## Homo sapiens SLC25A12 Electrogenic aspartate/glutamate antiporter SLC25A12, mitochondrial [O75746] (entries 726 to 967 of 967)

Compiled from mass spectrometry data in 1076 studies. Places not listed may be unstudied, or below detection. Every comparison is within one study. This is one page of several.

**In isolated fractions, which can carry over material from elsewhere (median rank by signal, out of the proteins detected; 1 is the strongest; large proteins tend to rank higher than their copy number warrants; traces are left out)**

  HEK293T cells, mitochondria  no. 530 of 2800 (2 studies, 480 to 590)
  myeloma plasma cells, cell surface  no. 460 of 2000 (1 study)
  metastatic melanoma tissue, extracellular vesicles  no. 790 of 6000 (1 study)
  REH cells, cell surface  no. 490 of 2300 (1 study)
  K562 cells, mitochondria  no. 580 of 3100 (1 study)
  retina, RIPA buffer extract  no. 710 of 4600 (1 study)
  engineered vascular tissue, ECM-enriched extract (guanidine)  no. 940 of 7800 (1 study)
  retina, lysis buffer extract  no. 710 of 4400 (1 study)
  fibroblasts, organelles  no. 900 of 6700 (1 study)
  NCCIT cells, membranes  no. 660 of 3400 (1 study)
  glioblastoma cells, mitochondria-associated membranes  no. 1000 of 7500 (1 study)
  fibroblasts, organelles (Homo sapiens with Murine respirovirus)  no. 1000 of 6700 (1 study)
  IMR-5 cells, plasma membrane  no. 840 of 4500 (1 study)
  pancreatic cancer cell lines, nucleus  no. 670 of 2800 (1 study)
  HEK293 cells, mitochondria  no. 680 of 2900 (5 studies, 190 to 740)
  SUP-B15 cells, cell surface  no. 610 of 2300 (1 study)
  engineered vascular tissue, soluble extract  no. 1100 of 8100 (1 study)
  SK-N-AS cells, plasma membrane  no. 850 of 4400 (1 study)
  plasma cells, cell surface  no. 770 of 3500 (1 study)
  fibroblasts, mitochondria-enriched membranes  no. 720 of 3100 (1 study)
  TOM-1 cells, cell surface  no. 630 of 2300 (1 study)
  HAP1 cells, mitochondria  no. 690 of 2700 (1 study)
  SEM cells, cell surface  no. 670 of 2400 (1 study)
  iPSC-derived cardiac fibroblast matrix, decellularized extracellular matrix  no. 1100 of 5700 (1 study)
  hippocampus, RIPA buffer extract  no. 940 of 4200 (1 study)
  hippocampus, lysis buffer extract  no. 990 of 4300 (1 study)
  U2OS cells, mitochondria-enriched membranes  no. 960 of 3900 (1 study)
  iPSC-derived cortical neurons, insoluble fraction  no. 900 of 3200 (1 study)
  fibroblasts, nucleus  no. 1300 of 6600 (1 study)
  PC-3 cells, membranes  no. 1100 of 4600 (1 study)
  fibroblasts, nucleus (Homo sapiens with Murine respirovirus)  no. 1300 of 6600 (1 study)
  RPE1 cells, chromatin  no. 1100 of 4600 (1 study)
  white matter, extracellular vesicles  no. 990 of 3500 (1 study)
  SK-N-BE(2)-C cells, plasma membrane  no. 1400 of 4900 (1 study)
  K562 cells, NP-40-soluble fraction  no. 1500 of 5400 (1 study)
  IMR-90 cells, insoluble fraction  no. 2000 of 7300 (1 study)

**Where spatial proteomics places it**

  mitochondrion  U2OS cells, NCI-H1568 cells, NCI-H1975 cells, NCI-H2009 cells, NCI-H727 cells, Flp-In 293 cells, MRC-5 cells, fibroblasts, HFFF2 cells, liver, HEK293 cells, SGBS adipocytes, THP-1 cells, iNeurons, iPSC-CMs, A549 cells

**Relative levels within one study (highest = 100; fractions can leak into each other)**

  SK-BR-3 cells 100, HCC1569 cells 73, HCC70 cells 71, HCC1937 cells 54, down to HCC1187 cells 40
  Kupffer cells 100, hepatic stellate cells 56, liver sinusoidal endothelial cells 28
  RKO cells 100, induced pluripotent stem cells 42, HT-29 cells 36
  foreskin fibroblasts 100, embryoid bodies 54, embryonic stem cells 46
  foreskin fibroblasts 100, embryonic stem cells 45, embryoid bodies 40
  EBV B lymphoblastoid cells cell surface 100, BV-173 cells cell surface 75, BEL-1 cells cell surface 68, RS4;11 cells cell surface 65, down to KOPN-8 cells cell surface 27
  ME-1 cells 100, SD-1 cells 65, U-937 cells 65, KG-1a cells 42, down to UT-7 cells 15
  RPMI-7951 cells 100, SK-MEL-1 cells 68, SK-MEL-3 cells 66, G-361 cells 61, down to A375 cells 21
  TALL-104 cells 100, MN-60 cells 80, CCRF-SB cells 74, COG-LL-356h cells 73, down to ALL-PO cells 39
  TT cells 100, SU.86.86 cells 60, KYSE-270 cells 53, COR-L24 cells 38
  foreskin fibroblasts 100, embryonic stem cells 35
  SK-BR-3 cells membranes 100, PNT2 cells membranes 54, Caco-2 cells membranes 8
  HUVEC 100, iPSC-derived endothelial cells 69, induced pluripotent stem cells 23
  fractions of trophectoderm stem cells: nanovesicles 100, whole 23
  CAL-33 cells 100, Jurkat cells 54, SK-N-AS cells 49, HEK293T cells 35
  SNU-182 cells 100, HepG2 cells 99, SNU-387 cells 90, PLC/PRF/5 cells 87, down to Hep3B cells 2
  NCI-H2030 cells 100, K562 cells 85, SK-MEL-2 cells 66, NCI-H1975 cells 61, down to LPS141 cells 36
  MIA PaCa-2 cells 100, AsPC-1 cells 85, SW1990 cells 70, PANC-1 cells 70, down to HPAC cells 23
  PH5CM-LTb1 cells 100, SNU-182 cells 99, HepG2 cells 98, PH5CH-LTm cells 90, down to Hep3B cells 2
  KURAMOCHI cells 100, OVSAHO cells 73, NIH:OVCAR-3 cells 69, IGROV1 cells 69, down to JHOC-5 cells 24
  MCF-12F cells mitochondria 100, MDA-MB-231 cells mitochondria 24, T47D cells mitochondria 6
  fractions of HEK293T cells: whole 100, REEP5-positive ER membrane vesicles 77, microsomes 53
  fractions of MDA-MB-231 cells: motile vesicles 100, large extracellular vesicles 82, blebbisomes 78, small extracellular vesicles 1

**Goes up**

  human 1BR3-hTERT immortalized fibroblasts | 6 Gy irradiation (48 h) vs untreated, in PBRM1 knockout cells | 1.3× (n=2)
  human A549 lung adenocarcinoma cells pre-treated with interferon alpha | RTCB knockout vs non-targeting control, both pre-treated with interferon alpha | 1.8× (n=4)
  human ASC/TERT1 adipose-derived mesenchymal stem cells carrying an empty vector | osteogenic induction for 14 days vs growth medium (day 0), mock control cells | 2.5× (n=3)
  human bone marrow-derived mesenchymal stromal cells expanded in culture | adipogenic differentiation (14 days) vs undifferentiated | 4.5× (n=5)
  human cerebral organoids derived from stem cells | day 25 vs day 0 of differentiation | 1.3× (n=4)
  human cerebral organoids derived from stem cells | day 70 vs day 0 of differentiation | 1.4× (n=4)
  human cerebral organoids derived from stem cells | day 120 vs day 0 of differentiation | 1.6× (n=4)
  10-week cortical organoids differentiated from human induced pluripotent stem cells vs human induced pluripotent stem cells (UCLiOO017-A-1 line) | cortical organoids (IDMA medium) vs undifferentiated iPSCs | 46× (n=3)
  10-week cortical organoids differentiated from human induced pluripotent stem cells vs human induced pluripotent stem cells (UCLiOO017-A-1 line) | cortical organoids (BrainPhys medium) vs undifferentiated iPSCs | 62× (n=3)
  human neural stem cells differentiated in culture for 14 days vs human neural stem cells in culture | 14 days of differentiation (PBS) vs undifferentiated | 2× (n=3)
  human neocortex-derived neuroepithelial stem cell cultures | 30 days of differentiation vs undifferentiated stem cells | 3.3× (n=3)
  human neocortex-derived neuroepithelial stem cell cultures | 60 days of differentiation vs undifferentiated stem cells | 5.6× (n=3)
  human neocortex-derived neuroepithelial stem cell cultures | 90 days of differentiation vs undifferentiated stem cells | 5.7× (n=3)
  human neocortex-derived neuroepithelial stem cell cultures | 120 days of differentiation vs undifferentiated stem cells | 6.6× (n=2)
  adipocytes differentiated in culture from stromal vascular fraction cells of human subcutaneous adipose tissue | rosiglitazone vs solvent control | 1.8× (n=7)
  laser-microdissected epithelial cells from human fallopian tube lesions and high-grade serous carcinoma | STIL vs FOXJ1-negative epithelium | 2.1× (n=8)
  laser-microdissected epithelial cells from human fallopian tube lesions and high-grade serous carcinoma | p53 signature vs FOXJ1-negative epithelium | 1.9× (n=5)
  laser-microdissected epithelial cells from human fallopian tube lesions and high-grade serous carcinoma | invasive carcinoma vs FOXJ1-negative epithelium | 2.4× (n=6)
  human GSC456 glioblastoma stem cells | YRDC knockdown vs control knockdown, both in high threonine medium | 1.5× (n=4)
  NP-40-insoluble fraction of human IMR90 lung fibroblasts | replicative senescent vs proliferative | 1.5× (n=4)
  NP-40-insoluble fraction of human IMR90 lung fibroblasts | replicative senescent vs proliferative, both ATP-supplemented | 1.6× (n=4)
  proliferative early-passage human IMR90 lung fibroblasts | Inflachromene (5 days) vs untreated | 1.8× (n=3)
  human hiPSC-derived Ngn2-induced neurons vs human hiPSCs | Ngn2-induced neurons (18 days) vs hiPSCs | 10× (n=2)
  H9 human embryonic stem cells differentiating into induced neurons by NGN2 induction | day 6 vs day 0 of neuronal differentiation | 1.6× (n=2)
  H9 human embryonic stem cells differentiating into induced neurons by NGN2 induction | day 8 vs day 0 of neuronal differentiation | 1.7× (n=2)
  H9 human embryonic stem cells differentiating into induced neurons by NGN2 induction | day 10 vs day 0 of neuronal differentiation | 2× (n=2)
  H9 human embryonic stem cells differentiating into induced neurons by NGN2 induction | day 12 vs day 0 of neuronal differentiation | 2.1× (n=2)
  human iPSC-derived NGN2-induced glial-free excitatory neurons (igNeurons) differentiated from iPSCs | 9 days of differentiation vs undifferentiated iPSCs | 4.6× (n=3)
  human iPSC-derived NGN2-induced glial-free excitatory neurons (igNeurons) differentiated from iPSCs | day 15 vs day 9 of differentiation | 1.9× (n=3)
  human iPSC-derived NGN2-induced glial-free excitatory neurons (igNeurons) differentiated from iPSCs | day 40 neurons vs undifferentiated iPSCs | 26× (n=3)
  human iPSC-derived cells carrying doxycycline-inducible NGN2, cultured feeder-free | day 7 of neuronal induction vs undifferentiated iPSCs | 1.7× (n=3)
  human iPSC-derived cells carrying doxycycline-inducible NGN2, cultured feeder-free | day 14 of neuronal induction vs undifferentiated iPSCs | 2.9× (n=3)
  human induced pluripotent stem cells 201B7 vs human dermal fibroblasts HDF1388 in culture | iPSC 201B7 vs parental dermal fibroblasts | 1.8× (n=3)
  human iPSC-derived cardiomyocytes | day 60 vs day 5 of maturation, wild type | 9.4× (n=3)
  human iPSC-derived cardiomyocytes | day 60 vs day 5 of maturation, cTnC D65A mutant | 21× (n=3)
  human iPSC-derived endothelial cells vs human induced pluripotent stem cells | iPSC-derived endothelial cells (day 21) vs undifferentiated iPSCs | 3.1× (n=3)
  human induced pluripotent stem cells differentiated into keratinocytes in culture | day 17 of differentiation vs day 0 | 1.6× (n=5)
  human KOLF2.1J iPSCs differentiated into neurons in culture | day 7 of neuronal differentiation vs undifferentiated iPSCs | 1.6× (n=5)
  human KOLF2.1J iPSCs differentiated into neurons in culture | day 10 of neuronal differentiation vs undifferentiated iPSCs | 1.9× (n=5)
  human KOLF2.1J iPSCs differentiated into neurons in culture | day 14 of neuronal differentiation vs undifferentiated iPSCs | 3.3× (n=5)
  human KOLF2.1J iPSCs differentiated into neurons in culture | day 21 of neuronal differentiation vs undifferentiated iPSCs | 5.3× (n=5)
  human KOLF2.1J iPSCs differentiated into neurons in culture | day 28 of neuronal differentiation vs undifferentiated iPSCs | 8.3× (n=5)
  human NGN3-inducible iPSC-derived neurons (NGN3m line) differentiated in culture | day 5 vs day 3 of doxycycline-induced NGN3 differentiation | quantified only in Day 5 (n=3)
  human K562 cells with SNORD127 gene inactivated | PMA vs untreated, in SNORD127-inactivated cells | 1.6× (n=3)
  human K562 cells with SNORD91A gene inactivated | PMA vs untreated, in SNORD91A-inactivated cells | 1.7× (n=4)
  adjacent non-tumour kidney tissue from patients with chromophobe renal cell carcinoma | chromophobe renal cell carcinoma tumour vs adjacent healthy kidney tissue | 2× (n=10)
  iPSC-derived kidney organoids at day 20 of differentiation | hypoxia (1% O2, 48 h) vs normoxia at day 20 | 2.1× (n=4)
  immortalized human KM155C25 skeletal muscle satellite cells | differentiation day 2 (48 h) vs proliferating myoblasts (day -1) | 1.3× (n=3)
  immortalized human KM155C25 skeletal muscle satellite cells | differentiation day 3 (72 h) vs proliferating myoblasts (day -1) | 1.3× (n=3)
  immortalized human KM155C25 skeletal muscle satellite cells | differentiation day 4 (96 h) vs proliferating myoblasts (day -1) | 1.4× (n=3)
  fresh-frozen tumour tissue from patients with liver or bile duct cancers | hepatocellular carcinoma vs intrahepatic cholangiocarcinoma on normal liver | 4.2× (n=6)
  formalin-fixed paraffin-embedded liver tissue from patients with hepatocellular carcinoma | lymphocyte-rich hepatocellular carcinoma vs adjacent normal tissue | 2.2× (n=13)
  human LNCaP cells | compound T (48 h) vs DMSO | 1.6× (n=3)
  human LUHMES cells differentiated towards neurons in culture | day 15 of differentiation vs day 0, wild type | 2.3× (n=3)
  human MDA-MB-231 breast cancer cells | palbociclib (7 days) vs DMSO, in serum-containing medium | 1.5× (n=2)
  human MDA-MB-231 breast cancer cells | palbociclib (7 days) vs DMSO, serum-free medium for the last 24 h | 1.6× (n=3)
  human MDA-MB-231 triple-negative breast cancer cells | radioresistant vs parental (radiosensitive) | 2.6× (n=3)
  human MHH-ES-1 Ewing sarcoma cells with doxycycline-inducible EWSR1-FLI1 shRNA | doxycycline-induced EWSR1-FLI1 knockdown vs untreated | 1.8× (n=3)
  human MOLM-14 acute myeloid leukemia cells | 100 nM crenolanib vs DMSO control | 1.4× (n=3)
  primary human myotubes differentiated in culture from skeletal muscle myoblasts in serum-free medium | day 10 vs day 1 of differentiation, with IGF1 | 1.5× (n=4)
  human PaTu-8902 pancreatic cancer cells | 500 nM brequinar (7 days) vs DMSO | 1.3× (n=3)
  human PaTu-8902 pancreatic cancer cells | 5 uM brequinar (7 days) vs DMSO | 1.3× (n=3)
  human ReNcell neural stem cells differentiated into neurons | day 18 vs day 0 of neuronal induction, 2D culture | 1.5× (n=2)
  human ReNcell neural stem cells differentiated into neurons | day 8 vs day 0 of neuronal induction, 3D culture | 1.4× (n=2)
  human ReNcell neural stem cells differentiated into neurons | day 18 vs day 0 of neuronal induction, 3D culture | 1.6× (n=2)
  in vitro differentiated human SGBS adipocytes | 10 µM TBBPA vs DMSO (8 days) | 1.7× (n=4)
  human SH-SY5Y neuroblastoma cells | differentiation for 10 days vs undifferentiated, wild type | 1.8× (n=3)
  human SW620 colorectal cancer cells | oxaliplatin vs untreated, both with scramble siRNA | 5.1× (n=3)
  intact dorsal forebrain-enriched telencephalic organoids grown from human H9 embryonic stem cells | day 90 vs day 60 | 1.4× (n=3)
  human THP-1 cells | Semliki Forest virus infection vs mock | 1.6× (n=4)
  PMA-differentiated human THP-1 macrophages | MVA infection (12 h) vs mock-infected (12 h) | 1.6× (n=2)
  PMA-differentiated human THP-1 macrophages | MVA infection with cytosine arabinoside (12 h) vs mock-infected (12 h) | 1.5× (n=2)
  PMA-differentiated human THP-1 macrophages vs human THP-1 cells | PMA-differentiated M0 macrophages vs undifferentiated THP-1 monocytes | 1.7× (n=3)
  human UM-Chor1 chordoma cells expressing Cas9 | TBXT-inhibiting DARPin D4 vs control DARPin E3_5, both with non-targeting sgRNA | 2× (n=3)
  human UM-Chor1 chordoma cells expressing Cas9 | TBXT-inhibiting DARPin D4 vs control DARPin E3_5, both with IGFBP3 knockout | 1.7× (n=3)
  human WaGa Merkel cell carcinoma cells | TA shRNA knockdown vs no knockdown, both with doxycycline for 9 days | 2× (n=3)
  human WaGa Merkel cell carcinoma cells | TA shRNA knockdown vs wild type (10 days) | 1.5× (n=3)

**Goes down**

  human 22Rv1 prostate cancer cells vs human RWPE-1 benign prostate epithelial cells | 22Rv1 prostate cancer cells vs benign RWPE-1 cells, both in MEM | 2.9× (n=3)
  primary B cells isolated from human peripheral blood and cultured | EBV infection (2 days) vs uninfected | 1.5× (n=3)
  primary B cells isolated from human peripheral blood and cultured | EBV infection (4 days) vs uninfected | 1.8× (n=3)
  primary B cells isolated from human peripheral blood and cultured | EBV infection (7 days) vs uninfected | 1.7× (n=3)
  primary B cells isolated from human peripheral blood and cultured | EBV infection (14 days) vs uninfected | 1.3× (n=3)
  human BT-549 breast cancer cells vs human MCF-10A breast epithelial cells | BT-549 triple-negative breast cancer cells vs non-tumorigenic MCF-10A cells | 3.9× (n=9)
  engineered cardiac microtissues from human embryonic stem cell-derived cardiomyocytes and fibroblasts | hESC-macrophage engraftment vs no macrophages, day 3 | 1.6× (n=7)
  formalin-fixed paraffin-embedded tissue from colorectal cancer patients | primary colorectal cancer tumour vs normal colon tissue | 1.7× (n=16)
  embryoid bodies differentiated from human hi12 iPSCs vs human hi12 induced pluripotent stem cells | embryoid bodies vs iPSCs | 1.6× (n=3)
  pan-cytokeratin-positive keratinocytes laser-microdissected from FFPE skin biopsies of people | toxic epidermal necrolysis vs healthy skin | 1.5× (n=5)
  human HFE145 gastric epithelial cells | IQGAP1 knockout vs parental | 3× (n=4)
  human HT-29 colorectal adenocarcinoma cells | 25 µM mitragynine (24 h) vs DMSO vehicle | 2.1× (n=5)
  human HT-29 colorectal adenocarcinoma cells | 50 µM mitragynine (24 h) vs DMSO vehicle | 1.6× (n=5)
  induced hepatocytes differentiated from human iPSCs in culture vs human induced pluripotent stem cells | induced hepatocytes vs iPSCs, both control | quantified only in iPSC control (n=5)
  human Ff-I01 iPSCs differentiated into hepatocyte-like cells in 2D culture | day 7 of differentiation vs day 0 iPSCs | 2.1× (n=3)
  human Ff-I01 iPSCs differentiated into hepatocyte-like cells in 2D culture | day 9 of differentiation vs day 0 iPSCs | 2.2× (n=3)
  human Ff-I01 iPSCs differentiated into hepatocyte-like cells in 2D culture | day 11 of differentiation vs day 0 iPSCs | 2.7× (n=3)
  human Ff-I01 iPSCs differentiated into hepatocyte-like cells in 2D culture | day 13 of differentiation vs day 0 iPSCs | 2.3× (n=3)
  human jejunal enteroids derived from adult stem cells | basal-out suspension culture vs Matrigel culture, both in differentiation medium for 6 days | 6.9× (n=4)
  lysosomes isolated by Lyso-IP from human K562 CRISPRi cells (total lysosomal extract) | MYLIP knockdown vs non-targeting control | 1.3× (n=3)
  human K562 chronic myeloid leukemia cells and their imatinib-resistant derivative ImR | imatinib-resistant ImR vs parental K562, both drug-free | 1.6× (n=4)
  RIPA-soluble protein fraction of human liver tissue | severe alcohol-related hepatitis vs healthy liver | 2.9× (n=11)
  RIPA-soluble protein fraction of human liver tissue | alcohol-related cirrhosis vs healthy liver | 2.1× (n=11)
  human LNCaP prostate cancer cells vs human RWPE-1 benign prostate epithelial cells | LNCaP prostate cancer cells vs benign RWPE-1 cells, both in MEM | 1.5× (n=3)
  membrane proteins from human lung adenocarcinoma cell lines | CL1-5 cell line vs CL1-0 cell line | 2.8× (n=3)
  laser-microdissected cells from FFPE lymph node tissue of a patient with composite lymphoma | classical Hodgkin lymphoma cells vs germinal centre B cells | 3.1× (n=4, technical repeats)
  laser-microdissected cells from FFPE lymph node tissue of a patient with composite lymphoma | classical Hodgkin lymphoma cells vs small lymphocytic lymphoma cells | 2.2× (n=4, technical repeats)
  human MCF-7 breast cancer cells FACS-sorted from 3D spheroids | co-culture with neural progenitor cells vs spheroids alone | 3.9× (n=4)
  human MDA-MB-231 breast cancer cells vs human MCF-10A breast epithelial cells | MDA-MB-231 triple-negative breast cancer cells vs non-tumorigenic MCF-10A cells | 5.4× (n=9)
  human MIA PaCa-2 pancreatic cancer cells | hydroxychloroquine vs water control | 1.7× (n=3)
  primary human monocyte-derived macrophages differentiated in vitro from blood CD14+ monocytes | M2a (M-CSF, then IL-4 and IL-13) vs M1 (GM-CSF, then LPS and IFN-γ) | 14× (n=4)
  human OE33 oesophageal adenocarcinoma cells | radioresistant OE33R vs parental radiosensitive OE33P | 1.6× (n=4)
  human induced pluripotent stem cell-derived retinal pigment epithelium monolayers | 48 h after enzymatic dissociation vs undissociated monolayer | 1.3× (n=3)
  human RPE1 cells arrested in G1 with palbociclib | palbociclib alone (enlarged) vs palbociclib plus Torin1 for 6 days | 1.4× (n=3)
  human RPE1 cells arrested in G1 with palbociclib | enlarged cells vs contact-inhibited cells, both in palbociclib for 6 days | 1.3× (n=3)
  sonicate fluid from arthroplasty components removed at revision surgery from people | periprosthetic joint infection vs non-infectious arthroplasty failure | 2.4× (n=24)
  human pluripotent stem cells differentiating into cerebral organoids | 4 days vs 0 min of differentiation | 1.5× (n=4)
  tissue-engineered human veins | reconditioning with whole blood vs decellularized | 1.5× (n=15)

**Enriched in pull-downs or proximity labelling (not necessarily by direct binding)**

  anti-FLAG pull-downs from human 293FT cells | FLAG-SPSB1 pull-down vs empty vector pull-down | quantified only in SPSB1 bait (n=4)
  anti-His pull-downs from human A549 lung carcinoma cells transfected with GFP-His-tagged constructs | NCAP-GFP-His pull-down vs GFP-His alone, both untreated | quantified only in NCAP, untreated (n=3)
  anti-p62 immunoprecipitates from human A549 cells vs IgG control immunoprecipitates from human A549 cells | p62 pull-down vs IgG control, untreated cells | 3.2× (n=4)
  anti-FLAG pull-downs from human AC16 cardiomyocytes | FLAG-PLIN5 pull-down vs FLAG-β-Gal pull-down | 3.4× (n=3)
  anti-FLAG pull-downs from human BT-12 atypical teratoid rhabdoid tumor cells | 3xFLAG-AMBRA1 pull-down vs 3xFLAG alone | 4.1× (n=5)
  anti-FLAG pull-downs from human BT-12 atypical teratoid rhabdoid tumor cells | 3xFLAG-AMBRA1 pull-down vs 3xFLAG alone, both with pevonedistat | 2.5× (n=5)
  anti-FLAG pull-downs from human BT-16 atypical teratoid rhabdoid tumor cells | 3xFLAG-AMBRA1 pull-down vs 3xFLAG alone | 2.3× (n=5)
  anti-FLAG pull-downs from human BT-16 atypical teratoid rhabdoid tumor cells | 3xFLAG-AMBRA1 pull-down vs 3xFLAG alone, both with pevonedistat | 2.2× (n=5)
  anti-FLAG pull-downs from human CHLA-06 atypical teratoid rhabdoid tumor cells | 3xFLAG-AMBRA1 pull-down vs 3xFLAG alone | 2.1× (n=5)
  anti-FLAG pull-downs from human CHLA-266 atypical teratoid rhabdoid tumor cells | 3xFLAG-AMBRA1 pull-down vs 3xFLAG alone, both with pevonedistat | 2.5× (n=5)
  anti-FLAG pull-downs from human cells expressing FLAG-tagged constructs | RP11-433J24.5 microprotein pull-down vs FLAG control | 4.9× (n=3)
  streptavidin pull-downs from human cultured cells expressing BirA*-Flag fusions | PHB2-BirA*-Flag pull-down vs BirA*-Flag alone | 4.6× (n=3)
  streptavidin pull-downs of BioID-labelled proteins from human Flp-In T-REx 293 cells | UXT BioID vs EGFP BioID, with FBS | 2.1× (n=3)
  anti-FLAG pull-downs from human HaCaT keratinocytes expressing FLAG-tagged dengue virus envelope protein | wild-type envelope pull-down vs control pull-down | 3.9× (n=3)
  streptavidin pull-downs of biotinylated proteins from human HCT116 cells expressing endogenous miniTurbo fusions | TOM20-miniTurbo BioID vs CPT1A-miniTurbo BioID control | 2.3× (n=2)
  anti-HA immunoprecipitates from human HEK293 cells stably expressing GFP or HA-tagged mouse iRhom2 | wild-type iRhom2-3xHA pull-down vs GFP control | 3.7× (n=3)
  anti-GFP pull-downs from human HEK293 cells infected with ASFV | GFP-MGF360-21R pull-down vs GFP alone | 4.5× (n=3)
  streptavidin pull-downs of biotinylated proteins from human HEK293 Flp-In cells expressing TurboID-RNF10 vs streptavidin pull-downs of biotinylated proteins from human HEK293 Flp-In cells expressing TurboID-eGFP | TurboID-RNF10 (24 h) pull-down vs TurboID-eGFP (6 h induction) pull-down | 5.4× (n=3)
  Af1521 macrodomain pull-downs from human HEK293T cells expressing YFP-PARP14 vs empty control-bead pull-downs from human HEK293T cells expressing YFP-PARP14 | Af1521 beads vs empty beads, with wild-type PARP14 expressed | quantified only in WT Af1521 (n=5, technical repeats)
  anti-EGFP pull-downs from human HEK293T cells | EGFP-SEPT6 with RID-CA pull-down vs empty vector control | quantified only in SEPT6 + RID-CA (n=3)
  anti-EGFP pull-downs from human HEK293T cells | EGFP-SEPT6 with RID-WT pull-down vs empty vector control | quantified only in SEPT6 + RID-WT (n=3)
  anti-EGFP pull-downs from human HEK293T cells | EGFP-SEPT6-4KR with RID-WT pull-down vs empty vector control | quantified only in SEPT6-4KR + RID-WT (n=3)
  anti-Flag pull-downs from human HEK293T cells | Flag-p62 pull-down vs empty vector pull-down | quantified only in Flag-p62 (n=3)
  anti-His pull-downs from human HEK293T Flp-In T-REx cells after DSP cross-linking and digitonin lysis | AFG3L2-His pull-down vs cells without His-tagged bait | 13× (n=4)
  anti-His pull-downs from human HEK293T Flp-In T-REx cells after DSP cross-linking and digitonin lysis | AFG3L2 E408Q-His pull-down vs cells without His-tagged bait | 10× (n=4)
  anti-FLAG pull-downs from human HKE3 colon cancer cells | FLAG-BAD pull-down vs empty vector pull-down | 4.8× (n=6)
  anti-HSP27 immunoprecipitations from human LNCaP prostate cancer cells | HSP27 immunoprecipitation vs beads-only control | 4.7× (n=3)
  anti-HA pull-downs from human MCF-10A cells | HA-PEAK3 pull-down vs empty vector pull-down, no EGF | 2.1× (n=3)
  streptavidin pull-downs of biotinylated proteins from human MCF-10A breast epithelial cells stably expressing BioID fusions | NEK5-BioID pull-down vs empty-vector BioID | quantified only in NEK5-BioID (n=3)
  anti-FLAG pull-downs from human MDA-MB-231 cells | Flag-UBL3 pull-down vs Flag empty vector | 6.5× (n=3)
  anti-FLAG pull-downs from human MDA-MB-231 cells | Flag-UBL3 pull-down vs Flag-UBL3 C113/114A mutant pull-down | quantified only in Flag-UBL3 (n=3)
  anti-GFP pull-downs from human MDA-MB-231 breast cancer cells stably expressing GFP or GFP-PRICKLE1 | GFP-PRICKLE1 pull-down vs GFP alone | quantified only in GFP-PRICKLE1 (n=2)
  KMT2A-rearranged B-cell precursor acute lymphoblastic leukemia patient-derived xenograft cells isolated from spleens of NSG mice | surface biotinylation pull-down vs non-biotinylated control | 3.9× (n=11)
  anti-HSP27 immunoprecipitations from human PNT1A non-malignant prostate epithelial cells | HSP27 immunoprecipitation vs beads-only control | 7.4× (n=3)
  anti-FLAG pull-downs from human RCC4 cells | Flag-VHL pull-down vs control pull-down | quantified only in Flag-VHL (n=3)
  anti-HA pull-downs from human SH-SY5Y cells stably expressing HA-FLAG-tagged proteins | HA-FLAG-CCNF pull-down vs HA-FLAG-TBC1D7 pull-down | quantified only in CCNF bait (n=3)
  anti-Flag pull-downs from human SW620 colorectal cancer cells | SLAP-Flag pull-down vs control pull-down | 4.5× (n=3)
  anti-Strep pull-downs from KSHV-infected human TREx-BCBL1-RTA cells expressing strep-tagged proteins | vIRF1 AAA mutant pull-down vs GFP pull-down | quantified only in vIRF1 AAA (n=2)

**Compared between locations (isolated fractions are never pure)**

  Homo sapiens | embryonal carcinoma cells vs foreskin fibroblasts | quantified only in Fibroblasts (n=3)
  Homo sapiens A549 cells | late vs early endosomes, infected without amphotericin B | 1.7× higher (n=3)
  archival FFPE triple-negative breast cancer tissue, laser-microdissected cellular neighborhoods | immune-enriched vs tumor-enriched cellular neighborhood | 1.6× lower (n=4)
  Homo sapiens CD4+ T cells | membrane/organelle fraction vs cytosol, resting cells | 4.8× higher (n=3)
  cortical brain tissue of healthy adult humans | isolated cerebral vessels vs bulk cortical tissue | 2.2× lower (n=4)
  microdissected layers of human developing neocortex | cortical plate vs ventricular zone | 3× higher (n=4, technical repeats)
  Homo sapiens | cultured fibroblasts vs cultured keratinocytes | 2.3× lower (n=5)
  Homo sapiens | embryonic stem cells vs foreskin fibroblasts | 2.8× lower (n=3)
  laser-capture microdissected formalin-fixed lung tissue from humans | fibroblastic foci vs IPF alveoli | 1.9× higher (n=12)
  Homo sapiens | fibroblasts vs iPSCs | 3× higher (n=3)
  Homo sapiens | foreskin fibroblasts vs H9 embryonic stem cells | 2.2× higher (n=3)
  Homo sapiens | foreskin fibroblasts vs HS980 embryonic stem cells | 2.2× higher (n=3)
  Homo sapiens | HCT116 vs HCT15 cells, both with BSA vehicle | 1.6× lower (n=6)
  Homo sapiens HEK293F cells | nuclear fraction vs cytoplasmic fraction | 2.9× higher (n=4)
  human HEK293T cells expressing cleavable epitope-tagged REEP5 | microsomes vs cell lysate | 1.9× lower (n=3)
  human HEK293T cells expressing cleavable epitope-tagged SEC61b | microsomes vs cell lysate | 2.1× lower (n=3)
  Homo sapiens | HUVECs vs iPSCs | 4.3× higher (n=3)
  Homo sapiens | KURAMOCHI vs CAOV3 cells | 2.4× higher (n=6)
  extracellular vesicles from human MDA-MB-231 breast cancer cells | MoVes vs small EVs | 110× higher (n=3)
  Homo sapiens | monocytes vs CD8+ T cells | 3.7× lower (n=4)
  human neural stem cells | nucleus vs whole cell input | 1.6× lower (n=4)
  Homo sapiens | hSYN1::dTomato+ neurons vs SOX2::EGFP+ progenitors at day 40 | 1.4× higher (n=3)
  Homo sapiens | hSYN1::dTomato+ neurons vs SOX2::EGFP+ progenitors at day 60 | 1.8× higher (n=3)
  Homo sapiens | hSYN1::dTomato+ neurons vs SOX2::EGFP+ progenitors at day 90 | 2.1× higher (n=3)
  Homo sapiens | hSYN1::dTomato+ neurons vs SOX2::EGFP+ progenitors at day 120 | 1.5× higher (n=3)
  Homo sapiens | islets vs exocrine tissue, non-pregnant | 3.8× higher (n=6)
  Homo sapiens | RKO cells vs iPSCs | 2.3× higher (n=3)
  Homo sapiens trophectoderm stem cells | extruded nanovesicles vs whole cell lysate | 2.8× higher (n=5)
  laser-microdissected formalin-fixed post-mortem human brain tissue | white matter vs cortex in control brain | 2.8× lower (n=3)